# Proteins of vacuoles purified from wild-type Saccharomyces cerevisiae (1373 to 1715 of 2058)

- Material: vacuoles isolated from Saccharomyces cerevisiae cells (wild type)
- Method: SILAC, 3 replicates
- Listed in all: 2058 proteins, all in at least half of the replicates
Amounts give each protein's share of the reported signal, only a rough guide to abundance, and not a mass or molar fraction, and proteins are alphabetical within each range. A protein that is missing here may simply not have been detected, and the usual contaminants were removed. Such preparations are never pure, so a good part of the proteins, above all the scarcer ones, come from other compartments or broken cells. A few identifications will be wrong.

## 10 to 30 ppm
gene,accession,annotated in
ADH4,P10127,mitochondrion
AGC1,Q12482,mitochondrion
AIM14,P53109,membrane
AIM21,P40563,cytoplasm and cytoskeleton
AIM39,Q08223,mitochondrion
AIM46,P38885,mitochondrion
AKR2,Q12013,membrane
ALG1,P16661,endoplasmic reticulum
AMD1,P15274,
APA1,P16550,cytoplasm and nucleus
APD1,P38281,cytoplasm and nucleus
APL4,Q12028,cytoplasm and Golgi
ARC35,P53731,cytoplasm and cytoskeleton
ARE1,P25628,endoplasmic reticulum
ARG4,P04076,
ARO3,P14843,
ARO4,P32449,
ASM4,Q05166,nucleus and nuclear pore complex
ASN2,P49090,
ATG26,Q06321,cytoplasm and membrane
ATH1,P48016,membrane and vacuole
ATP23,P53722,mitochondrion
ATP25,Q03153,mitochondrion
AXL2,P38928,cell membrane
BFR2,Q06631,nucleus and nucleolus
BIG1,P38813,endoplasmic reticulum
BIO2,P32451,mitochondrion
BMS1,Q08965,cytoplasm and nucleus
BOL1,Q3E793,mitochondrion
BOS1,P25385,Golgi and endoplasmic reticulum
BPH1,P25356,cytoplasm and membrane
BRO1,P48582,cytoplasm and endosome
BSC2,Q05611,lipid droplet and membrane
BTN2,P53286,cytoplasm and late endosome
BUL1,P48524,cytoplasm
CAM1,P29547,cytoplasm and nucleus
CAP1,P28495,cytoplasm and cytoskeleton
CAR1,P00812,
CAR2,P07991,cytoplasm
CCC2,P38995,Golgi
CCM1,P48237,mitochondrion
CCT5,P40413,cytoplasm
CCT6,P39079,cytoplasm
CCT7,P42943,cytoplasm
CCT8,P47079,cytoplasm
CCZ1,P38273,endosome and multivesicular body membrane
CDC28,P00546,
CDC31,P06704,nucleus and cytoplasm
CDC50,P25656,Golgi and late endosome membrane
CEM1,P39525,mitochondrion
CHS1,P08004,cell membrane
COP1,P53622,cytoplasm and Golgi
COQ9,Q05779,mitochondrion
COS6,P53344,membrane
COS8,P38723,membrane
COS9,P36034,membrane
CPR2,P23285,secreted
CTR9,P89105,nucleus and nucleoplasm
CTS1,P29029,secreted and cell wall
CTS2,Q06350,secreted
CYT2,Q00873,mitochondrion
DBF2,P22204,cytoplasm and cytoskeleton
DBP10,Q12389,nucleus and nucleolus
DBP2,P24783,cytoplasm and nucleus
DCK1,Q06409,cytoplasm and mitochondrion
DGA1,Q08650,lipid droplet and endoplasmic reticulum
DGR2,P32330,
DIA4,P38705,mitochondrion
DNF1,P32660,cell membrane and endosome membrane
DNF2,Q12675,cell membrane
DYN1,P36022,cytoplasm and cytoskeleton
EGT2,P42835,secreted and cell wall
EMG1,Q06287,nucleus and nucleolus
ENP1,P38333,cytoplasm and nucleus
ENV9,Q08651,lipid droplet and membrane
ERP5,P38819,endoplasmic reticulum
EXO84,P38261,cytoplasmic vesicle and secretory vesicle
FAA2,P39518,cytoplasm and peroxisome
FAR10,Q06001,membrane
FAR7,P43592,
FIS1,P40515,mitochondrion
FLC1,Q08967,endoplasmic reticulum
FLC3,P53121,endoplasmic reticulum
FMP30,Q02883,mitochondrion
FRE8,Q12209,membrane
FRQ1,Q06389,bud membrane
FRS1,P15624,cytoplasm
FSH1,P38777,cytoplasm and nucleus
GBP2,P25555,cytoplasm and nucleus
GDT1,P38301,Golgi
GEP7,P53171,mitochondrion
GIP3,Q03016,cytoplasm and endoplasmic reticulum
GLN4,P13188,
GLO3,P38682,Golgi
GPA2,P10823,cell membrane
GPP2,P40106,cytoplasm and nucleus
GRE3,P38715,cytoplasm and nucleus
GRX1,P25373,cytoplasm and nucleus
GSC2,P40989,membrane
GTR2,P53290,vacuole
GUK1,P15454,
HAL5,P38970,
HIS4,P00815,
HIS7,P33734,
HMF1,P40037,cytoplasm and nucleus
HMX1,P32339,endoplasmic reticulum
HOS3,Q02959,nucleus
HRI1,Q05905,cytoplasm and nucleus
HRK1,Q08732,cytoplasm
HRR25,P29295,cytoplasm and nucleus
HSP104,P31539,cytoplasm and nucleus
IFA38,P38286,endoplasmic reticulum
IMP4,P53941,nucleus and nucleolus
INH1,P01097,mitochondrion
INO1,P11986,cytoplasm
ISA1,Q07821,mitochondrion
JIP4,Q03361,
KAP95,Q06142,cytoplasm and nucleus
KAR3,P17119,cytoplasm and cytoskeleton
KCS1,Q12494,cytoplasm
KEX2,P13134,Golgi
KHA1,P40309,membrane
KIN2,P13186,cytoplasm and cell membrane
KIN4,Q01919,
KRI1,P42846,nucleus and nucleolus
LEU2,P04173,cytoplasm
LIP2,Q06005,mitochondrion
LPL1,Q08448,lipid droplet and membrane
LSB1,P53281,cytoplasm and nucleus
LSM12,P38828,cytoplasm and nucleus
LSM6,Q06406,cytoplasm and nucleus
MAP1,Q01662,cytoplasm
MDH2,P22133,cytoplasm
MDL2,P33311,mitochondrion
MDM35,O60200,cytoplasm and nucleus
MES1,P00958,cytoplasm
MMM1,P41800,endoplasmic reticulum
MNL2,Q12205,endoplasmic reticulum
MNS1,P32906,endoplasmic reticulum
MNT3,P40549,Golgi
MON1,P53129,endosome and multivesicular body membrane
MOT2,P34909,cytoplasm and nucleus
MRP20,P32387,mitochondrion
MRPL27,P36526,mitochondrion
MRX12,P47084,mitochondrion
MSK1,P32048,mitochondrion
MSO1,P53604,
MSY1,P48527,mitochondrion
MTR4,P47047,nucleus
MUK1,Q02866,cytoplasm
MVD1,P32377,
NAM7,P30771,cytoplasm
NAT3,Q06504,cytoplasm
NBA1,Q08229,bud neck and cytoplasm
NIF3,P53081,mitochondrion
NOP15,P53927,cytoplasm and nucleus
NOP16,P40007,nucleus and nucleolus
NOP6,Q07623,nucleus and nucleolus
NOP9,P47077,nucleus and nucleolus
NPL4,P33755,cytoplasm and perinuclear region
NSA2,P40078,nucleus and nucleolus
NUP120,P35729,nucleus and nuclear pore complex
NUP188,P52593,nucleus and nuclear pore complex
NUP192,P47054,nucleus and nuclear pore complex
NUP49,Q02199,nucleus and nuclear pore complex
NUP82,P40368,nucleus and nuclear pore complex
NUP84,P52891,nucleus and nuclear pore complex
NUP85,P46673,nucleus and nuclear pore complex
NUR1,Q12066,nucleus
ORT1,Q12375,mitochondrion
OXR1,Q08952,mitochondrion
PAM1,P37304,
PAR32,Q12515,cytoplasm
PBY1,P38254,cytoplasm and p-body
PEP8,P40335,
PEX31,P53203,peroxisome
PGM2,P37012,cytoplasm
PHO86,P46956,membrane
PIS1,P06197,microsome membrane and endoplasmic reticulum
PKR1,Q03880,endoplasmic reticulum
PNO1,Q99216,cytoplasm and nucleus
PRE10,P21242,cytoplasm and nucleus
PRM4,Q12498,membrane
PRO2,P54885,
PTM1,P32857,Golgi and early endosome membrane
PUF3,Q07807,mitochondrion and cytoplasm
PUF4,P25339,
PWP1,P21304,
RCK2,P38623,cytoplasm
RET1,P22276,nucleus
RFC1,P38630,nucleus
RFC3,P38629,nucleus
RGA2,Q06407,
RGD2,P43556,
RHO2,P06781,cell membrane
RHO4,Q00246,cell membrane
RIB3,Q99258,cytoplasm and nucleus
RIB4,P50861,mitochondrion
RPA12,P32529,nucleus and nucleolus
RPA43,P46669,nucleus and nucleolus
RPA49,Q01080,nucleus and nucleolus
RPC19,P28000,nucleus and nucleolus
RPF2,P36160,nucleus and nucleolus
RPL30,P14120,cytoplasm
RPM2,Q02773,mitochondrion
RPN3,P40016,
RPS0B,P46654,cytoplasm
RPS8B/RPS8A,P0CX40,cytoplasm
RPT1,P33299,cytoplasm and nucleus
RPT2,P40327,cytoplasm and nucleus
RRP12,Q12754,cytoplasm and nucleus
RRP9,Q06506,nucleus and nucleolus
RSA4,P25382,nucleus and nucleolus
RSR1,P13856,cell membrane
RTC3,P38804,cytoplasm and nucleus
RTK1,Q12100,
RVS161,P25343,cytoplasm and cytoskeleton
RVS167,P39743,cytoplasm and cytoskeleton
SAC7,P17121,cytoplasm and cytoskeleton
SAK1,P38990,cytoplasm
SAM35,P14693,mitochondrion
SAM37,P50110,mitochondrion
SAM4,Q08985,cytoplasm and nucleus
SCD6,P45978,cytoplasm and p-body
SEC26,P41810,cytoplasm and Golgi
SEC27,P41811,cytoplasm and Golgi
SEC28,P40509,cytoplasm and Golgi
SEC39,Q12745,endoplasmic reticulum
SEC8,P32855,cytoplasm and cell membrane
SEG2,P34250,cell membrane
SEN54,Q02825,nucleus and endomembrane system
SER3/SER33,P40054,
SHY1,P53266,mitochondrion
SIP3,P38717,endoplasmic reticulum
SIS2,P36024,nucleus and cytoplasm
SKG6,P32900,membrane
SLH1,P53327,cytoplasm and cytosol
SLM2,P53955,cell membrane
SLM5,P25345,mitochondrion
SMC3,P47037,nucleus and chromosome
SMF1,P38925,cell membrane
SNF4,P12904,nucleus and cytoplasm
SNX3,Q08826,cytoplasm and Golgi
SNX4,P47057,cytoplasm and cytosol
SPC42,P36094,nucleus and cytoplasm
SRP54,P20424,cytoplasm and endoplasmic reticulum
SSE2,P32590,
SSH1,P38353,endoplasmic reticulum
SSM4,P40318,endoplasmic reticulum and nucleus
SST2,P11972,
STE13,P33894,vacuole
STT4,P37297,
SUV3,P32580,mitochondrion
TAT2,P38967,membrane
TCM62,P38228,mitochondrion
TGL3,P40308,lipid droplet
TGL5,Q12043,lipid droplet
TLG1,Q03322,Golgi and early endosome membrane
TMA10,Q06177,cytoplasm and nucleus
TMA22,P47089,cytoplasm
TOS7,Q08157,vacuole and cell membrane
TPM2,P40414,cytoplasm and cytoskeleton
TPO4,Q12256,cell membrane
TRP5,P00931,
TUM1,Q08686,mitochondrion and cytoplasm
TWF1,P53250,cytoplasm and cytoskeleton
TYS1,P36421,cytoplasm and nucleus
UBP15,P50101,cytoplasm and cytosol
UBX2,Q04228,endoplasmic reticulum
UFD1,P53044,
UIP4,Q08926,endoplasmic reticulum and mitochondrion
UTP18,P40362,nucleus and nucleolus
UTP21,Q06078,nucleus and nucleolus
UTP22,P53254,nucleus and nucleolus
VMA16,P23968,vacuole
VPS38,Q05919,Golgi and endosome membrane
VPS64,Q03944,endoplasmic reticulum
VPS8,P39702,Golgi
VTH1/VTH2/YNR065C,P40438,Golgi and endosome membrane
WHI2,P12611,
WRS1,Q12109,cytoplasm
XDJ1,P39102,mitochondrion
YBR096W,P38256,
YBR255C-A,Q3E776,membrane
YDR262W,Q12331,vacuole
YGL140C,P53120,membrane
YGP1,P38616,secreted
YGR250C,P53316,
YHR138C,P38841,
YIL077C,P40508,mitochondrion
YJR124C,P47159,membrane
YLR179C,Q06252,
YLR407W,Q06070,cytoplasm and cell cortex
YMC2,P38087,mitochondrion
YND1,P40009,Golgi and membrane
YNL234W,P53857,
YPR098C,Q06089,mitochondrion
YPR1,Q12458,cytoplasm
YPR147C,Q06522,lipid droplet and membrane
YRB1,P41920,cytoplasm and nucleus
YSC83,P32792,mitochondrion
ZWF1,P11412,

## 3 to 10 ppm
gene name,accession,annotated in
ADH6,Q04894,cytoplasm and nucleus
AIM32,Q04689,
ALK1,P43633,
ARG1,P22768,cytoplasm
BAP2,P38084,cell membrane
BSC6,Q08280,Golgi
CAB5,Q03941,endoplasmic reticulum and mitochondrion
CDC9,P04819,mitochondrion and nucleus
ECM32,P32644,cytoplasm
EFG1,Q3E705,nucleus and nucleolus
ESC1,Q03661,nucleus
FMP32,P43557,mitochondrion and membrane
FMP46,P36141,mitochondrion
GEP4,P38812,mitochondrion
GPX2,P38143,cytoplasm and nucleus
HRB1,P38922,cytoplasm and nucleus
HUA2,Q12134,cytoplasm
IPI3,P53877,nucleus
IRE1,P32361,endoplasmic reticulum
KSP1,P38691,nucleus
MRP17,P28778,mitochondrion
MRP8,P35719,cytoplasm
POL2,P21951,nucleus
PRI1,P10363,
PTC4,P38089,
QRI7,P43122,mitochondrion
RPE1,P46969,cytoplasm
RPN13,O13563,cytoplasm and nucleus
RPO21,P04050,nucleus
RRP7,P25368,nucleus and nucleolus
RSC6,P25632,nucleus
SPT16,P32558,nucleus and chromosome
SVL3,Q03088,cytoplasm and bud
TPD3,P31383,
TPS2,P31688,cytoplasm
TRE1,Q08919,cell membrane
UTP10,P42945,nucleus and nucleolus
YGR021W,P53212,mitochondrion
YNK1,P36010,cytoplasm and mitochondrion
YOR1,P53049,cell membrane
YPT11,P48559,endoplasmic reticulum and bud tip